# Oryza sativa Os04g0602500, Pectin acetylesterase

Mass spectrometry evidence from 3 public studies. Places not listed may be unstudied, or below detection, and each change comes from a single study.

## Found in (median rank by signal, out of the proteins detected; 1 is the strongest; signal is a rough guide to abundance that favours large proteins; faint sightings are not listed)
* shoot (Oryza sativa with Rhizoctonia solani) — no. 1000 of 4300 (1 study)
* shoot — no. 1100 of 4300 (1 study)
* leaf — no. 4600 of 7700 (2 studies, 4400 to 4800)